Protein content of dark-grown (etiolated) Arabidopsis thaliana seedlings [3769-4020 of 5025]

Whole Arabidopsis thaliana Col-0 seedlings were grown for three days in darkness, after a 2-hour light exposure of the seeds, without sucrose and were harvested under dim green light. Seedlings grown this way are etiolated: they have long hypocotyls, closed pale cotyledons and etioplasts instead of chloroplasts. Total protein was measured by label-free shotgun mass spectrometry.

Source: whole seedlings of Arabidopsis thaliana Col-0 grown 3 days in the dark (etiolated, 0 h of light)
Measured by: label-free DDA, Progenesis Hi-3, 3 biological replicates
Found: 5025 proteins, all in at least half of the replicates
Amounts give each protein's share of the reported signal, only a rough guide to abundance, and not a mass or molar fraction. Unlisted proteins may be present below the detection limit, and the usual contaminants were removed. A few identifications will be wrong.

Rank	Gene	Accession	Name	Amount (ppm)
3769	PAH2	Q9FMN2	Phosphatidate phosphatase PAH2	11
3770	COG4	Q8L838	Conserved oligomeric Golgi complex subunit 4	11
3771	CXXS1	Q8LDI5	Thioredoxin-like protein CXXS1	11
3772	PHB4	Q9LK25	Prohibitin-4, mitochondrial	11
3773	BSK2	Q9LS26	Serine/threonine-protein kinase BSK2	11
3774	PAC	Q39089	Protein PALE CRESS, chloroplastic	11
3775	AT1G04130.1	AT1G04130.1		11
3776	HOP3	Q9STH1	Hsp70-Hsp90 organizing protein 3	11
3777	SIRB	Q84JH7	Sirohydrochlorin ferrochelatase, chloroplastic	11
3778	RPL10C	Q93W22	Large ribosomal subunit protein uL16x	11
3779	At1g16870	AT1G16870	Small ribosomal subunit protein mS29	11
3780	ABCB25	Q9LVM1	ABC transporter B family member 25, mitochondrial	11
3781	At5g41770	AT5G41770	Crooked neck protein, putative / cell cycle protein	11
3782	At3g61870	AT3G61870	Plant/protein	11
3783	TTM1	Q9C9B9	Inorganic pyrophosphatase TTM1	11
3784	At2g20690	AT2G20690	Riboflavin synthase	11
3785	OFUT15/OFUT2	F4HYR4	O-fucosyltransferase 15	11
3786	At4g38930	AT4G38930	Ubiquitin fusion degradation UFD1 family protein	11
3787	AT5G47350.1	AT5G47350.1		11
3788	SPT6	A8MS85	Transcription elongation factor SPT6 homolog	11
3789	BAM1	Q9LIR6	Beta-amylase 1, chloroplastic	11
3790	FEY	F4JJR8	Dehydrogenase/reductase SDR family member FEY	11
3791	PAE5/PAE4	Q9SR22	Pectin acetylesterase 5	11
3792	RER1B	O48671	Protein RER1B	11
3793	DJ1E	Q9ZV19	DJ-1 protein homolog E	11
3794	At5g22480	AT5G22480	Zinc finger ZPR1-type domain-containing protein	11
3795	ndhK	P56756	NAD(P)H-quinone oxidoreductase subunit K, chloroplastic	11
3796	PDC1	O82647	Pyruvate decarboxylase 1	11
3797	FC1	P42043	Ferrochelatase-1, chloroplastic/mitochondrial	11
3798	EXL3	Q94CH6	GDSL esterase/lipase EXL3	11
3799	IPS3	Q9LX12	Probable inositol 3-phosphate synthase isozyme 3	11
3800	LCV1	Q8VY49	Protein LIKE COV 1	11
3801	PER37	Q9LDN9	Peroxidase 37	11
3802	P4H4	Q8LAN3	Probable prolyl 4-hydroxylase 4	11
3803	At1g07700	Q9C5C5	Thioredoxin-like 4, chloroplastic	11
3804	At2g26340	AT2G26340	Expressed protein	11
3805	NDC1	Q8GXR9	Alternative NAD(P)H-ubiquinone oxidoreductase C1, chloroplastic/mitochondrial	11
3806	RABA1H	Q1PEX3	Ras-related protein RABA1h	11
3807	CUL4	Q8LGH4	Cullin-4	11
3808	At2g34050	AT2G34050	ATP synthase mitochondrial F1 complex assembly factor 1	11
3809	ACP3	P25702	Acyl carrier protein 3, chloroplastic	11
3810	DCR	Q9FF86	BAHD acyltransferase DCR	11
3811	At3g51050	AT3G51050	FG-GAP repeat-containing protein	11
3812	AT1G45201.1	AT1G45201.1		11
3813	TOR1	Q9T041	Microtubule-associated protein TORTIFOLIA1	11
3814	DEGP5	Q9SEL7	Protease Do-like 5, chloroplastic	11
3815	At5g63440	Q8GWQ6	UPF0235 protein At5g63440	11
3816	ABC1K1	Q8RWG1	Protein ACTIVITY OF BC1 COMPLEX KINASE 1, chloroplastic	11
3817	AAE16	Q9LK39	Probable acyl-activating enzyme 16, chloroplastic	11
3818	KEU	Q9C5X3	SNARE-interacting protein KEULE	11
3819	CB5LP	O22704	Cytochrome B5-like protein	11
3820	CP1	Q9FDX6	Calcium-binding protein CP1	11
3821	SBT1.6	O49607	Subtilisin-like protease SBT1.6	11
3822	At4g34480	Q9M069	Glucan endo-1,3-beta-glucosidase 7	11
3823	PRMT12	O82210	Probable protein arginine N-methyltransferase 1.2	11
3824	EHD1	Q94CF0	EH domain-containing protein 1	11
3825	PDF1A	Q9FV53	Peptide deformylase 1A, chloroplastic/mitochondrial	11
3826	HISN5A	P34047	Imidazoleglycerol-phosphate dehydratase 1, chloroplastic	11
3827	CEP3	Q9STL5	KDEL-tailed cysteine endopeptidase CEP3	11
3828	At1g31730	Q8L7A9	AP-4 complex subunit epsilon	11
3829	FTSHI1	O22993	Probable inactive ATP-dependent zinc metalloprotease FTSHI 1, chloroplastic	11
3830	At3g44190	AT3G44190	FAD/NAD(P)-binding oxidoreductase family protein	11
3831	At5g03900	Q8GW20	Uncharacterized protein At5g03900, chloroplastic	11
3832	AAE13	Q8H151	Malonate--CoA ligase	11
3833	At3g02740	AT3G02740	Peptidase A1 domain-containing protein	11
3834	PRMT13	Q84W92	Probable histone-arginine methyltransferase 1.3	11
3835	At3g48060	AT3G48060	BAH and TFIIS domain-containing protein	11
3836	HSP70-2	P22954	Heat shock 70 kDa protein 2	11
3837	At1g69526	AT1G69526	S-adenosyl-L-methionine-dependent methyltransferases superfamily protein	11
3838	XYN1	A0A1P8AWH8	Endo-1,4-beta-xylanase 1	11
3839	DRP1E	Q9FNX5	Phragmoplastin DRP1E	11
3840	LAC3	Q56YT0	Laccase-3	11
3841	At5g58005	AT5G58005	Cytochrome c oxidase, subunit Vib family protein	10
3842	UGT76C2	Q9FIA0	UDP-glycosyltransferase 76C2	10
3843	RLK902	Q9LVI6	Probable inactive receptor kinase RLK902	10
3844	SEC6	Q94AI6	Exocyst complex component SEC6	10
3845	QUA3	Q93W95	Probable pectin methyltransferase QUA3	10
3846	PNSB2	Q94AQ8	Photosynthetic NDH subunit of subcomplex B 2, chloroplastic	10
3847	UGT87A1	O64732	UDP-glycosyltransferase 87A1	10
3848	At5g16040	AT5G16040	At5g16040	10
3849	ABC1K8	Q93Y08	Protein ACTIVITY OF BC1 COMPLEX KINASE 8, chloroplastic	10
3850	At5g47190	Q8RXX5	Large ribosomal subunit protein bL19cy	10
3851	SCL30A	Q9LHP2	Serine/arginine-rich SC35-like splicing factor SCL30A	10
3852	At1g06840/LRK10L-1.2/LRK10L-1.1/…	C0LGD7	Probable LRR receptor-like serine/threonine-protein kinase At1g06840	10
3853	At2g44230	AT2G44230	At2g44230/F4I1.4	10
3854	GAUT11	Q949Q1	Hexosyltransferase GAUT11	10
3855	At3g57790	AT3G57790	Pectin lyase-like superfamily protein	10
3856	PAO	Q9FYC2	Pheophorbide a oxygenase, chloroplastic	10
3857	FTSH9/FTSH7	Q9FIM2	ATP-dependent zinc metalloprotease FTSH 9, chloroplastic	10
3858	At2g21260	AT2G21260	NAD(P)-linked oxidoreductase superfamily protein	10
3859	At1g59710	AT1G59710	Actin cross-linking protein (DUF569)	10
3860	CPL1	Q5YDB6	RNA polymerase II C-terminal domain phosphatase-like 1	10
3861	PUB4	O22193	U-box domain-containing protein 4	10
3862	ASMT	Q9T003	Acetylserotonin O-methyltransferase	10
3863	At2g35830	AT2G35830	AT2G35830 protein	10
3864	IGMT4	Q9LPU8	Indole glucosinolate O-methyltransferase 4	10
3865	WRKY1	Q9SI37	WRKY transcription factor 1	10
3866	FTSH12	Q9SAJ3	ATP-dependent zinc metalloprotease FTSH 12, chloroplastic	10
3867	AVPL1/AVPL2	Q56ZN6	Pyrophosphate-energized membrane proton pump 2	10
3868	ndhI	P56755	NAD(P)H-quinone oxidoreductase subunit I, chloroplastic	10
3869	At1g36050	AT1G36050	Uncharacterized protein At1g36050	10
3870	GPX3	O22850	Probable glutathione peroxidase 3, mitochondrial	10
3871	HHT1	Q94CD1	Omega-hydroxypalmitate O-feruloyl transferase	10
3872	LPA1	Q9SRY4	Protein LOW PSII ACCUMULATION 1, chloroplastic	10
3873	VAR3	Q8S9K3	Zinc finger protein VAR3, chloroplastic	10
3874	PLSP1	Q8H0W1	Chloroplast processing peptidase	10
3875	MBD11	Q9LW00	Methyl-CpG-binding domain-containing protein 11	10
3876	SGT1A	Q9SUR9	Protein SGT1 homolog A	10
3877	VTL5	Q9LSF6	Vacuolar iron transporter homolog 2.1	10
3878	RH11	Q8LA13	DEAD-box ATP-dependent RNA helicase 11	10
3879	CARK1	Q9LUT0	Receptor-like cytoplasmic kinase 1	10
3880	SPS3	Q5HZ00	Solanesyl diphosphate synthase 3, chloroplastic/mitochondrial	10
3881	APL3	P55231	Glucose-1-phosphate adenylyltransferase large subunit 3, chloroplastic	10
3882	MIK2	Q8VZG8	MDIS1-interacting receptor like kinase 2	10
3883	SRK2F	Q9SMQ4	Serine/threonine-protein kinase SRK2F	10
3884	TOC34	Q38906	Translocase of chloroplast 34, chloroplastic	10
3885	LARP6B	O80567	La-related protein 6B	10
3886	At5g19485	AT5G19485	Translation initiation factor eIF2B subunit gamma	10
3887	ETFA	Q9C6I6	Electron transfer flavoprotein subunit alpha, mitochondrial	9.9
3888	TOM2A	Q9C5W7	Tobamovirus multiplication protein 2A	9.9
3889	At2g36480	AT2G36480	Uncharacterized protein At2g36480	9.9
3890	PSB28	Q8W0Y8	Photosystem II reaction center PSB28 protein, chloroplastic	9.9
3891	At4g34730	O65693	Probable ribosome-binding factor A, chloroplastic	9.9
3892	psaA	P56766	Photosystem I P700 chlorophyll a apoprotein A1	9.9
3893	At4g33760	F4JJT9	Aspartate--tRNA ligase, chloroplastic/mitochondrial	9.9
3894	PNSL3	Q9SGH4	Photosynthetic NDH subunit of lumenal location 3, chloroplastic	9.9
3895	At1g60990	Q681Y3	Putative transferase At1g60990, chloroplastic	9.9
3896	At4g11860	AT4G11860	Uncharacterized protein AT4g11860	9.9
3897	At1g24610	AT1G24610	(thale cress) hypothetical protein	9.9
3898	At5g55860	Q9LVQ4	WEB family protein At5g55860	9.8
3899	At2g30105	P0C895	LRR repeats and ubiquitin-like domain-containing protein At2g30105	9.8
3900	POSF21	Q04088	Probable transcription factor PosF21	9.8
3901	At3g13940	AT3G13940	DNA binding / DNA-directed RNA polymerase	9.8
3902	PMI1	Q9C8E6	Protein PLASTID MOVEMENT IMPAIRED 1	9.8
3903	At5g01390	AT5G01390	J domain-containing protein	9.8
3904	IMDH1	Q9FMT1	3-isopropylmalate dehydrogenase 1, chloroplastic	9.8
3905	At2g37680	AT2G37680	Glucose-induced degradation-like protein	9.8
3906	AT2G34510.1	AT2G34510.1		9.7
3907	At3g45740	AT3G45740	Hydrolase family protein / HAD-superfamily protein	9.7
3908	At1g79270	AT1G79270	YTH domain-containing family protein	9.7
3909	At4g22530	AT4G22530	S-adenosyl-L-methionine-dependent methyltransferases superfamily protein	9.7
3910	EMB2369	Q9XEA0	Leucine--tRNA ligase, chloroplastic/mitochondrial	9.7
3911	NUP93A	O22224	Nuclear pore complex protein NUP93A	9.7
3912	CCR4-1	Q8W0Z9	Carbon catabolite repressor protein 4 homolog 1	9.7
3913	GAMMA-ADR	Q84K16	AP-1 complex subunit gamma-1	9.7
3914	CID10	Q9SG10	Polyadenylate-binding protein-interacting protein 10	9.7
3915	At1g30910	AT1G30910	MOSC domain-containing protein	9.7
3916	AT1G36390.1	AT1G36390.1		9.7
3917	PTAC14	Q84JF5	Protein PLASTID TRANSCRIPTIONALLY ACTIVE 14	9.7
3918	SWI3D	Q8VY05	SWI/SNF complex subunit SWI3D	9.6
3919	At2g32170	AT2G32170	Uncharacterized protein At2g32170	9.6
3920	At4g28400	Q93YW5	Probable protein phosphatase 2C 58	9.6
3921	ADK	Q9ZUU1	Adenylate kinase 1, chloroplastic	9.6
3922	AT4G09630.1	AT4G09630.1	Transmembrane protein (DUF616)	9.6
3923	HMGB3	P93047	High mobility group B protein 3	9.6
3924	AT1G06850.1	AT1G06850.1		9.6
3925	At3g03570	AT3G03570	(thale cress) hypothetical protein	9.6
3926	PRA1F3	Q9LIC6	PRA1 family protein F3	9.6
3927	UPL2/UPL1	Q8H0T4	E3 ubiquitin-protein ligase UPL2	9.6
3928	RPL28C	Q9M0E2	Large ribosomal subunit protein eL28y	9.6
3929	PDP3	Q9FNE4	PWWP domain-containing protein 3	9.6
3930	CKL2	Q9CAI5	Casein kinase 1-like protein 2	9.6
3931	psbH	P56780	Photosystem II reaction center protein H	9.6
3932	NSH3	Q8RY23	Nucleoside hydrolase 3	9.5
3933	SCPL11	Q2V465	Serine carboxypeptidase-like 11	9.5
3934	AT5G52210.1	AT5G52210.1		9.5
3935	GMII	Q9LFR0	Alpha-mannosidase 2	9.5
3936	EMB2768	Q9M876	Tyrosine--tRNA ligase, chloroplastic/mitochondrial	9.5
3937	MTX1	O64471	Mitochondrial outer membrane import complex protein METAXIN	9.4
3938	TTG1	Q9XGN1	Protein TRANSPARENT TESTA GLABRA 1	9.4
3939	OVA3	Q9FEA2	Glutamate--tRNA ligase, chloroplastic/mitochondrial	9.4
3940	At5g11340	AT5G11340	Acyl-CoA N-acyltransferases (NAT) superfamily protein	9.4
3941	EIF2A	Q9FE78	Eukaryotic translation initiation factor 2 subunit alpha	9.4
3942	At5g15810	Q9LFU5	tRNA (guanine(26)-N(2))-dimethyltransferase 1	9.4
3943	RBP47B'	Q8VXZ9	Polyadenylate-binding protein RBP47B'	9.4
3944	At2g37020	AT2G37020	Translin family protein	9.3
3945	SS3	F4IAG2	Starch synthase 3, chloroplastic/amyloplastic	9.3
3946	THY-1/THY-2	Q05762	Bifunctional dihydrofolate reductase-thymidylate synthase 1	9.3
3947	At1g53760	AT1G53760	(thale cress) hypothetical protein	9.3
3948	At1g65220	AT1G65220	W2 domain-containing protein	9.3
3949	At1g55090	Q9C723	Glutamine-dependent NAD(+) synthetase	9.3
3950	OMR1	Q9ZSS6	Threonine dehydratase biosynthetic, chloroplastic	9.3
3951	At2g22425	Q944J0	Signal peptidase complex subunit 1	9.3
3952	rps7-A	P61841	Small ribosomal subunit protein uS7cz/uS7cy	9.3
3953	At5g52420	AT5G52420	DUF7733 domain-containing protein	9.3
3954	SEC8	Q93YU5	Exocyst complex component SEC8	9.3
3955	RE/RER1	B9DFK5	Protein RETICULATA, chloroplastic	9.3
3956	ASA2	P32069	Anthranilate synthase alpha subunit 2, chloroplastic	9.2
3957	GIP1	Q9M0N8	Mitotic-spindle organizing protein 1B	9.2
3958	MAP65-6	Q9SIS3	65-kDa microtubule-associated protein 6	9.2
3959	APY3	Q9XI62	Probable apyrase 3	9.2
3960	HCF173	Q8W4D6	Protein HIGH CHLOROPHYLL FLUORESCENCE PHENOTYPE 173, chloroplastic	9.2
3961	TIC214	P56785	Protein TIC 214	9.2
3962	NSN1	Q9M8Z5	Guanine nucleotide-binding protein-like NSN1	9.2
3963	At2g43780	AT2G43780	At2g43780/F18O19.11	9.2
3964	At1g50450	AT1G50450	Saccharopine dehydrogenase NADP binding domain-containing protein	9.1
3965	At1g14220	AT1G14220	F7A19.32 protein	9.1
3966	At1g50570	AT1G50570	At1g50570	9.1
3967	UBA2A	Q9LES2	UBP1-associated protein 2A	9.1
3968	At4g01330	AT4G01330	non-specific serine/threonine protein kinase	9.1
3969	SKS1	Q8VXX5	Monocopper oxidase-like protein SKS1	9
3970	UGT84A2	Q9LVF0	UDP-glycosyltransferase 84A2	9
3971	XPO1/XPO1B	Q9SMV6	Protein EXPORTIN 1A	9
3972	At1g31760	AT1G31760	DM2 domain-containing protein	9
3973	ENGASE1/ENGASE2	F4JZC2	Cytosolic endo-beta-N-acetylglucosaminidase 1	9
3974	MRF2	O80548	MA3 DOMAIN-CONTAINING TRANSLATION REGULATORY FACTOR 2	9
3975	VPS39	Q8L5Y0	Vacuolar sorting protein 39	9
3976	CPSF160	Q9FGR0	Cleavage and polyadenylation specificity factor subunit 1	8.9
3977	NRPB2	P38420	DNA-directed RNA polymerase II subunit 2	8.9
3978	MSRA5	Q9SL43	Peptide methionine sulfoxide reductase A5	8.9
3979	CEP2	Q9STL4	KDEL-tailed cysteine endopeptidase CEP2	8.9
3980	CPK8	Q42438	Calcium-dependent protein kinase 8	8.9
3981	At3g08780	AT3G08780	AT3g08780/F17O14_25	8.8
3982	At3g23540	AT3G23540	Serine aminopeptidase S33 domain-containing protein	8.8
3983	PNSL2	Q9XI73	Photosynthetic NDH subunit of lumenal location 2, chloroplastic	8.8
3984	At3g52640/At3g52650	Q8GUM5	Nicastrin	8.8
3985	TPS7/TPS6	Q9LMI0	Probable alpha,alpha-trehalose-phosphate synthase [UDP-forming] 7	8.8
3986	At4g20330	AT4G20330	Transcription initiation factor IIE subunit beta	8.8
3987	SWEETIE	F4HRS2	Protein SWEETIE	8.8
3988	At1g05270	AT1G05270	(thale cress) hypothetical protein	8.8
3989	ARR9	O80366	Two-component response regulator ARR9	8.7
3990	LARP1C	Q94K80	La-related protein 1C	8.7
3991	PXG4	Q9CAB7	Probable peroxygenase 4	8.7
3992	SAE1A	Q8VY78	SUMO-activating enzyme subunit 1A	8.7
3993	UGT71C1	O82381	Flavonol 3-O-glucosyltransferase UGT71C1	8.7
3994	KIN13A	Q940B8	Kinesin-like protein KIN-13A	8.7
3995	At5g46070	AT5G46070	Uncharacterized protein At5g46070	8.7
3996	AMY1	Q8VZ56	Alpha-amylase 1	8.7
3997	At4g06744	Q8W3M4	Uncharacterized protein At4g06744	8.7
3998	AT3G17750.1	AT3G17750.1		8.7
3999	ACT2	Q96292	Actin-2	8.7
4000	At2g16460	AT2G16460	Uncharacterized protein	8.6
4001	At4g37820	AT4G37820	Transmembrane protein	8.6
4002	At1g31850	Q9C6S7	Probable methyltransferase PMT20	8.6
4003	At5g27390	AT5G27390	PsbP C-terminal domain-containing protein	8.6
4004	ZHD9	Q9LHF0	Zinc-finger homeodomain protein 9	8.6
4005	At3g03590	AT3G03590	DM2 domain-containing protein	8.6
4006	At2g32850	AT2G32850	non-specific serine/threonine protein kinase	8.6
4007	OBAP1B	Q8GWR2	Oil body-associated protein 1B	8.6
4008	AT5G43100.1	AT5G43100.1		8.6
4009	At1g73110	AT1G73110	Ribulose bisphosphate carboxylase/oxygenase activase, chloroplastic	8.6
4010	HMGB7	Q8LDF9	High mobility group B protein 7	8.6
4011	FH	Q9ZR07	Frataxin, mitochondrial	8.5
4012	PUX13	Q9C5G7	Plant UBX domain-containing protein 13	8.5
4013	PEPR1	Q9SSL9	Leucine-rich repeat receptor-like protein kinase PEPR1	8.5
4014	XCT	Q8H110	Protein XAP5 CIRCADIAN TIMEKEEPER	8.5
4015	SCPL44	Q9MAR8	Serine carboxypeptidase-like 44	8.5
4016	At3g52610	AT3G52610	GATA zinc finger protein	8.5
4017	AIG2LC	A2RVS4	AIG2-like protein C	8.4
4018	ECA1	P92939	Calcium-transporting ATPase 1, endoplasmic reticulum-type	8.4
4019	At1g29530	AT1G29530	At1g29530	8.4
4020	ndhO	Q9S829	NAD(P)H-quinone oxidoreductase subunit O, chloroplastic	8.4